Protein composition of a mycoprotein-based alternative protein food product (Fusarium venenatum) (rows 1–273 of 4374)

A commercial food made from mycoprotein, the fermented mycelium of the filamentous fungus Fusarium venenatum, was extracted, digested and analysed by data-independent LC-MS/MS. The analysis was part of a workflow to screen alternative protein foods for hazardous proteins such as allergens and toxins.

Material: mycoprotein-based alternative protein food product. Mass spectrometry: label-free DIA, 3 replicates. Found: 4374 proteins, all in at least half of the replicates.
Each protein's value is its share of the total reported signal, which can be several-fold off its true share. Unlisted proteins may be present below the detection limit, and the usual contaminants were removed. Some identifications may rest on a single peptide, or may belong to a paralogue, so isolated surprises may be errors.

rank	gene_or_accession	protein	abundance (%)
1	A0A2L2TTN2	Glyceraldehyde-3-phosphate dehydrogenase	1.8
2	A0A2L2TDE8	Elongation factor 1-alpha	1.8
3	A0A2L2SQI9	peptidylprolyl isomerase	1.7
4	A0A2L2TGL6	5-methyltetrahydropteroyltriglutamate--homocysteine S-methyltransferase	1.5
5	A0A2L2T8P6	Malate dehydrogenase	1.3
6	A0A2L2TVV2	60S acidic ribosomal protein P2	1.3
7	A0A2L2TDP5	Thioredoxin domain-containing protein	1.2
8	A0A2L2THE9	ADP/ATP translocase	0.97
9	A0A2L2TF49	KH type-2 domain-containing protein	0.96
10	A0A2L2T7I1	Mitochondrial outer membrane protein porin	0.94
11	A0A2L2T5M4	Enolase	0.93
12	A0A2L2T9J3	EIF-5a domain-containing protein	0.89
13	A0A2L2STS5	Ribosomal protein L14e domain-containing protein	0.88
14	A0A2L2TI10	40S ribosomal protein S15	0.88
15	A0A2L2T1K7	Peptidyl-prolyl cis-trans isomerase	0.87
16	A0A2L2TIV0	ATP synthase subunit beta	0.76
17	A0A2L2T4U7	Heat shock protein SSB1	0.75
18	A0A2L2T8T5	60S acidic ribosomal protein P1	0.74
19	A0A2L2T707	Thioredoxin domain-containing protein	0.74
20	A0A2L2SPS5	40S ribosomal protein S7	0.7
21	MET3	Sulfate adenylyltransferase	0.7
22	A0A2L2T782	60S ribosomal protein L12	0.69
23	A0A2L2TXM7	Nucleoside diphosphate kinase	0.68
24	A0A2L2T4U8	60S acidic ribosomal protein P0	0.67
25	A0A2L2SQP6	60S ribosomal protein L4 C-terminal domain-containing protein	0.66
26	A0A2L2TCQ7	Eukaryotic translation initiation factor 5A	0.65
27	EF-1 alpha	Elongation factor 1-alpha	0.64
28	A0A2L2TXL7	4-amino-5-hydroxymethyl-2-methylpyrimidine phosphate synthase	0.64
29	A0A2L2TUS4	RRM domain-containing protein	0.63
30	A0A2L2U487	Plectin/S10 N-terminal domain-containing protein	0.62
31	A0A2L2TJZ0	60S ribosomal protein L6	0.6
32	A0A2L2TFI1	10 kDa heat shock protein, mitochondrial	0.59
33	A0A2L2T4G0	Triosephosphate isomerase	0.58
34	A0A2L2SVB0	Fucose-specific lectin	0.53
35	A0A2L2TML4	Histidine kinase/HSP90-like ATPase domain-containing protein	0.53
36	A0A2L2U3S1	Ribosomal protein S7 domain-containing protein	0.51
37	A0A2L2T5D6	ATP synthase subunit alpha	0.51
38	A0A2L2TL96	S5 DRBM domain-containing protein	0.51
39	A0A2L2TS04	40S ribosomal protein S19	0.5
40	A0A2L2T2R3	Cytochrome c oxidase subunit 6, mitochondrial	0.49
41	A0A2L2SXQ1	Thioredoxin domain-containing protein	0.49
42	A0A2L2T3B9	Citrate synthase	0.49
43	A0A2L2T558	EF1_GNE domain-containing protein	0.49
44	A0A2L2T1P5	Carrier domain-containing protein	0.48
45	A0A2L2T6M3	60S ribosomal protein L7	0.46
46	A0A2L2TSZ6	40S ribosomal protein S17	0.45
47	A0A2L2TLJ7	Malate dehydrogenase	0.44
48	A0A2L2TLN0	40S ribosomal protein S14	0.42
49	A0A2L2T6X9	Nascent polypeptide-associated complex subunit beta	0.42
50	A0A2L2T777	Fructose-bisphosphate aldolase	0.41
51	A0A2L2T5K3	Adenylyl-sulfate kinase	0.39
52	A0A2L2ST44	Elongation factor 2	0.39
53	A0A2L2T6M2	phosphoglycerate dehydrogenase	0.39
54	A0A2L2TY61	Heat shock protein 60	0.36
55	A0A2L2TN04	Ketol-acid reductoisomerase, mitochondrial	0.36
56	A0A2L2TNI9	Ribosomal protein L6 alpha-beta domain-containing protein	0.35
57	A0A2L2TIN5	Profilin	0.35
58	A0A2L2TB76	Phosphoglycerate kinase	0.35
59	A0A2L2U472	Cofilin	0.35
60	cnxG	Molybdopterin synthase sulfur carrier subunit	0.34
61	RPS0	40S ribosomal protein S0	0.33
62	A0A2L2T6C3	Mitochondrial phosphate carrier protein	0.32
63	A0A2L2T7D7	WD_REPEATS_REGION domain-containing protein	0.32
64	A0A2L2T9A8	Translationally-controlled tumor protein homolog	0.31
65	A0A2L2T0W1	inorganic diphosphatase	0.31
66	A0A2L2SQH1	Ribosomal protein	0.29
67	A0A2L2TNN1	Thiamine thiazole synthase	0.29
68	A0A2L2T1J1	40S ribosomal protein S18	0.29
69	A0A2L2SPY6	Hyaluronan/mRNA-binding protein domain-containing protein	0.29
70	A0A2L2T4X1	60S ribosomal protein L11	0.28
71	A0A2L2TWD2	Ubiquitin-like domain-containing protein	0.28
72	A0A2L2T0D1	ATP synthase subunit 5, mitochondrial	0.28
73	A0A2L2TG23	Glutamate dehydrogenase	0.27
74	A0A2L2TMN3	Ribosomal_L22e domain-containing protein	0.27
75	A0A2L2TKS4	40S ribosomal protein S4	0.27
76	A0A2L2TUV8	S-adenosylmethionine synthase	0.26
77	A0A2L2TBN3	FAD/NAD(P)-binding domain-containing protein	0.26
78	A0A2L2SRB1	Actin	0.26
79	A0A2L2TBK0	ATP-dependent RNA helicase eIF4A	0.25
80	A0A2L2SQ93	Pyruvate decarboxylase	0.25
81	RPS1	40S ribosomal protein S1	0.24
82	A0A2L2T160	TdcF protein	0.24
83	A0A2L2TY02	Iron-sulfur cluster biogenesis chaperone, mitochondrial	0.24
84	A0A2L2STS9	ATP synthase subunit d, mitochondrial	0.23
85	A0A2L2TKT0	Transaldolase	0.23
86	A0A2L2TPU0	Ribosomal_S9 domain-containing protein	0.23
87	A0A2L2SSI1	Aconitate hydratase, mitochondrial	0.23
88	A0A2L2SX50	Endoplasmic reticulum chaperone BiP	0.23
89	A0A2L2U2K4	Serine hydroxymethyltransferase	0.23
90	A0A2L2T7L4	Ribosomal protein L18e/L15P domain-containing protein	0.23
91	A0A2L2U3T5	ATP citrate synthase	0.23
92	A0A2L2T3H6	40S ribosomal protein S8	0.22
93	A0A2L2TF09	Histone H2A	0.22
94	A0A2L2TY07	Ribosomal protein L5 eukaryotic C-terminal domain-containing protein	0.21
95	A0A2L2T087	Nascent polypeptide-associated complex subunit alpha	0.2
96	A0A2L2SQX1	40S ribosomal protein S22	0.2
97	A0A2L2TP86	O-acetylhomoserine (Thiol)-lyase	0.2
98	A0A2L2U0D2	Ribosomal protein L10e/L16 domain-containing protein	0.19
99	A0A2L2T027	ABC transporter domain-containing protein	0.19
100	A0A2L2T3K7	60S ribosomal protein L20	0.19
101	A0A2L2TQW5	Oxidoreductase	0.19
102	A0A2L2TA84	GTP-binding nuclear protein	0.19
103	A0A2L2T5Y0	60S ribosomal protein L13	0.19
104	A0A2L2T413	60S ribosomal protein L23	0.18
105	A0A2L2T2P3	Cystathionine gamma-lyase	0.18
106	A0A2L2SQP5	Ribosomal protein S13/S15 N-terminal domain-containing protein	0.18
107	A0A2L2TQX6	pyridoxal 5'-phosphate synthase (glutamine hydrolyzing)	0.18
108	A0A2L2STF8	Stress protein DDR48	0.18
109	A0A2L2T9M1	Obg-like ATPase 1	0.18
110	A0A2L2TGS8	Cytochrome c domain-containing protein	0.17
111	A0A2L2TFA8	Peptidase M24 domain-containing protein	0.17
112	A0A2L2U1Y1	60S ribosomal protein L38	0.17
113	A0A2L2TUE0	Protein disulfide-isomerase	0.17
114	A0A2L2T8U4	Peptidase_M16 domain-containing protein	0.17
115	A0A2L2T7J5	S4 RNA-binding domain-containing protein	0.17
116	A0A2L2TLD3	Saccharopine dehydrogenase	0.17
117	A0A2L2T695	Flavodoxin-like domain-containing protein	0.16
118	A0A2L2SQ39	Adenosine kinase	0.16
119	A0A2L2TDI3	Manganese lipoxygenase	0.16
120	A0A2L2SRF8	EF-1-gamma C-terminal domain-containing protein	0.16
121	A0A2L2TVV8	Adenosylhomocysteinase	0.16
122	A0A2L2T8E0	Ribosomal protein L7Ae/L30e/S12e/Gadd45 domain-containing protein	0.16
123	A0A2L2TEY0	Ribosomal protein S10 domain-containing protein	0.16
124	A0A2L2TJG5	Enoyl reductase (ER) domain-containing protein	0.16
125	A0A2L2T2W1	14-3-3 domain-containing protein	0.16
126	A0A2L2T4W1	14-3-3 domain-containing protein	0.15
127	A0A2L2T8U9	Ribosomal protein L23/L25 N-terminal domain-containing protein	0.15
128	A0A2L2TYH8	Cytochrome b-c1 complex subunit 7	0.15
129	A0A2L2TSM4	tRNA-binding domain-containing protein	0.15
130	A0A2L2TDE4	Uncharacterized protein	0.15
131	A0A2L2SR78	40S ribosomal protein S12	0.15
132	A0A2L2THI9	6-phosphogluconate dehydrogenase, decarboxylating	0.15
133	A0A2L2TTW7	CAP20-virulence factor	0.15
134	A0A2L2TPT2	Transketolase	0.15
135	A0A2L2T1N3	40S ribosomal protein S21	0.15
136	A0A2L2SQ67	Histone H2B	0.14
137	A0A2L2SQU5	Activator of Hsp90 ATPase N-terminal domain-containing protein	0.14
138	A0A2L2SU21	Thioredoxin domain-containing protein	0.14
139	ADK1	Adenylate kinase	0.14
140	A0A2L2TEY7	ATP citrate synthase	0.13
141	A0A2L2SW94	Superoxide dismutase	0.13
142	A0A2L2T3A8	ATP synthase subunit 4	0.13
143	A0A2L2TE32	Tubulin beta chain	0.13
144	A0A2L2T7K8	EF-hand domain-containing protein	0.13
145	A0A2L2TY04	Ribonucloprotein	0.13
146	A0A2L2SVQ8	Nuclear transport factor 2	0.13
147	A0A2L2T9T6	Peptidase M20 dimerisation domain-containing protein	0.13
148	A0A2L2TG36	Tyrosinase copper-binding domain-containing protein	0.13
149	A0A2L2SPC6	Pyruvate kinase	0.13
150	A0A2L2TAV0	PABS domain-containing protein	0.13
151	A0A2L2T335	Uncharacterized protein	0.13
152	A0A2L2T4W6	Glycolipid transfer protein domain-containing protein	0.13
153	A0A2L2TVJ9	60S ribosomal protein L3	0.13
154	A0A2L2SN60	ATP-dependent RNA helicase DED1	0.13
155	A0A2L2TQ25	NADP-dependent oxidoreductase domain-containing protein	0.12
156	A0A2L2TJ82	KOW domain-containing protein	0.12
157	A0A2L2TQB6	rRNA 2'-O-methyltransferase fibrillarin	0.12
158	A0A2L2T020	Acetyltransferase component of pyruvate dehydrogenase complex	0.12
159	A0A2L2T5W0	Homoserine dehydrogenase	0.12
160	A0A2L2TUA6	CS domain-containing protein	0.12
161	A0A2L2T3D2	Tubulin alpha chain	0.12
162	A0A2L2TJ48	Uncharacterized protein	0.12
163	A0A2L2TIG1	HIT domain-containing protein	0.12
164	A0A2L2T3M8	Hydroxymethylglutaryl-CoA synthase	0.12
165	A0A2L2SP75	Peptidyl-prolyl cis-trans isomerase	0.11
166	A0A2L2TSQ5	Cytochrome c oxidase polypeptide 5, mitochondrial	0.11
167	A0A2L2TD79	Cytochrome b-c1 complex subunit Rieske, mitochondrial	0.11
168	A0A2L2TEU1	Cell division control protein 48	0.11
169	A0A2L2TYK0	Aspartate aminotransferase	0.11
170	A0A2L2TXQ5	40S ribosomal protein S25	0.11
171	A0A2L2U2L4	Pyruvate dehydrogenase E1 component subunit alpha	0.11
172	A0A2L2T5S2	Isopropylmalate dehydrogenase-like domain-containing protein	0.11
173	A0A2L2SUQ4	Pyruvate dehydrogenase E1 component subunit beta	0.11
174	A0A2L2TG33	Elongation factor Tu	0.11
175	A0A2L2TM68	60S ribosomal protein L17	0.11
176	A0A2L2T1U3	UDP-N-acetylglucosamine pyrophosphorylase	0.11
177	A0A2L2U0Q6	Uncharacterized protein	0.11
178	A0A2L2T5W5	BZIP domain-containing protein	0.11
179	A0A2L2TMP0	phosphoglycerate mutase (2,3-diphosphoglycerate-independent)	0.11
180	A0A2L2T4A3	ATP synthase subunit delta, mitochondrial	0.11
181	A0A2L2TH05	Nucleosome assembly protein	0.1
182	A0A2L2T593	60S ribosomal protein L16	0.1
183	A0A2L2TP77	Cytochrome c oxidase subunit 4, mitochondrial	0.1
184	A0A2L2SXG7	acetyl-CoA C-acetyltransferase	0.1
185	A0A2L2T876	Phosphoribosyltransferase domain-containing protein	0.1
186	A0A2L2SXF9	homocitrate synthase	0.1
187	A0A2L2T5A2	3'(2'),5'-bisphosphate nucleotidase	0.1
188	A0A2L2SYF8	CobW/HypB/UreG nucleotide-binding domain-containing protein	0.1
189	A0A2L2TMV0	Polyadenylate-binding protein	0.099
190	A0A2L2SNI8	Mitochondrial acidic protein MAM33	0.096
191	A0A2L2TUB3	GST N-terminal domain-containing protein	0.095
192	A0A2L2T9Q6	Ribosomal protein L18e/L15P domain-containing protein	0.095
193	A0A2L2TM54	Uncharacterized protein	0.095
194	A0A2L2T170	40S ribosomal protein S6	0.093
195	A0A2L2T7F3	AMP-activated protein kinase glycogen-binding domain-containing protein	0.093
196	A0A2L2T3B1	peptidylprolyl isomerase	0.092
197	A0A2L2TIR4	60S ribosomal protein L31	0.091
198	A0A2L2TMK6	inositol-3-phosphate synthase	0.09
199	A0A2L2TN81	Cytochrome c oxidase subunit	0.09
200	A0A2L2TQ16	AA1-like domain-containing protein	0.089
201	A0A2L2SZ23	Ribosomal protein L37ae	0.088
202	A0A2L2TQP2	40S ribosomal protein S24	0.088
203	A0A2L2SYW9	Carbonic anhydrase	0.086
204	A0A2L2TSG6	Ribosomal protein L19	0.086
205	A0A2L2TTQ6	MGS-like domain-containing protein	0.085
206	A0A2L2TE06	isocitrate dehydrogenase (NAD(+))	0.085
207	A0A2L2T1U8	Mitochondrial-processing peptidase subunit beta	0.082
208	A0A2L2STZ5	Ribosome-associated complex subunit SSZ1	0.082
209	A0A2L2TBU1	Mannitol 2-dehydrogenase	0.082
210	A0A2L2TFC2	Glutathione peroxidase	0.082
211	A0A2L2TKQ8	Uncharacterized protein	0.082
212	A0A2L2TFC9	L-ornithine N(5)-monooxygenase	0.081
213	A0A2L2T1T5	Inosine-5'-monophosphate dehydrogenase	0.08
214	A0A2L2TJN2	Saccharopine dehydrogenase	0.08
215	A0A2L2T880	Glutaredoxin domain-containing protein	0.079
216	A0A2L2SW88	fumarate hydratase	0.079
217	A0A2L2T966	Cytochrome b5 heme-binding domain-containing protein	0.079
218	A0A2L2TWU1	60S ribosomal protein L33-A	0.079
219	A0A2L2TF38	Dihydrolipoyl dehydrogenase	0.078
220	A0A2L2SNY4	Tryptophan synthase beta chain-like PALP domain-containing protein	0.078
221	A0A2L2TL21	Plasma membrane ATPase	0.078
222	A0A2L2SWW5	isocitrate dehydrogenase (NAD(+))	0.077
223	A0A2L2TEB5	3-isopropylmalate dehydrogenase	0.077
224	A0A2L2TR69	Succinate dehydrogenase [ubiquinone] iron-sulfur subunit, mitochondrial	0.076
225	A0A2L2T1H3	ATP synthase subunit gamma	0.076
226	A0A2L2TFZ9	RRM domain-containing protein	0.075
227	A0A2L2T418	Acyl carrier protein	0.074
228	A0A2L2ST93	Phospho-2-dehydro-3-deoxyheptonate aldolase	0.074
229	A0A2L2TWE9	Arginase	0.074
230	A0A2L2TBY1	glycine--tRNA ligase	0.074
231	A0A2L2T581	UDP-glucose 6-dehydrogenase	0.074
232	A0A2L2T8S5	PPIase cyclophilin-type domain-containing protein	0.074
233	A0A2L2SUH7	SUI1 domain-containing protein	0.074
234	A0A2L2TK37	FK506-binding protein	0.073
235	A0A2L2TG61	adenine phosphoribosyltransferase	0.073
236	A0A2L2TUC6	Lipocalin-like domain-containing protein	0.073
237	A0A2L2TQI1	NADH-ubiquinone oxidoreductase 29.9 kDa subunit	0.072
238	A0A2L2TWN2	glutamine--fructose-6-phosphate transaminase (isomerizing)	0.072
239	A0A2L2TJX4	RRM domain-containing protein	0.072
240	A0A2L2SWU7	J domain-containing protein	0.071
241	A0A2L2T7B7	Heat shock protein Hsp88	0.071
242	A0A2L2TYI5	UPF0591 membrane protein	0.07
243	A0A2L2SYW2	Glutaredoxin domain-containing protein	0.07
244	A0A2L2SWC1	NADP-dependent oxidoreductase domain-containing protein	0.07
245	A0A2L2TJI8	Succinate--CoA ligase	0.069
246	A0A2L2TYE1	NADH-ubiquinone oxidoreductase 24 kDa subunit, mitochondrial	0.068
247	A0A2L2TU70	SHSP domain-containing protein	0.068
248	A0A2L2TYG5	40S ribosomal protein S27	0.068
249	A0A2L2T0T9	Superoxide dismutase	0.068
250	A0A2L2T8L6	Cytochrome b-c1 complex subunit 8	0.068
251	A0A2L2TNJ8	6,7-dimethyl-8-ribityllumazine synthase	0.067
252	TIF35	Eukaryotic translation initiation factor 3 subunit G	0.067
253	A0A2L2T147	Cytochrome c oxidase subunit	0.067
254	A0A2L2U4K9	Zf-Sec23_Sec24 domain-containing protein	0.066
255	A0A2L2SQJ2	Phosphomannomutase	0.066
256	A0A2L2T108	Cytochrome c domain-containing protein	0.065
257	A0A2L2SNL1	Pyruvate carboxylase	0.065
258	A0A2L2TX49	Ribosomal L28e/Mak16 domain-containing protein	0.065
259	A0A2L2TY46	BAR domain-containing protein	0.064
260	A0A2L2T9H0	PH domain-containing protein	0.064
261	A0A2L2SQV6	Eukaryotic translation initiation factor 3 subunit M	0.063
262	A0A2L2TGP0	Thioredoxin reductase	0.063
263	A0A2L2ST78	Tubulin beta chain	0.062
264	A0A2L2THY7	Uncharacterized protein	0.062
265	A0A2L2TP43	ATP phosphoribosyltransferase	0.062
266	A0A2L2T0H4	Thioredoxin domain-containing protein	0.061
267	A0A2L2TYX1	Nucleolar protein 58	0.061
268	A0A2L2SR07	Phosphoribosylaminoimidazole-succinocarboxamide synthase	0.061
269	A0A2L2SVG8	Small secreted protein	0.061
270	A0A2L2TVB6	Vacuolar proton pump subunit B	0.06
271	PRT1	Eukaryotic translation initiation factor 3 subunit B	0.06
272	A0A2L2TJE9	Uncharacterized protein	0.059
273	A0A2L2T0L0	Succinate dehydrogenase [ubiquinone] flavoprotein subunit, mitochondrial	0.059

The most abundant proteins are the fungal cell's core machinery: glycolytic enzymes (glyceraldehyde-3-phosphate dehydrogenase, enolase, triosephosphate isomerase, aldolase), translation elongation factors, many ribosomal proteins and mitochondrial proteins such as porin, ATP synthase and the ADP/ATP translocase. That profile fits whole mycelial biomass. A fucose-specific lectin also ranks among the abundant proteins.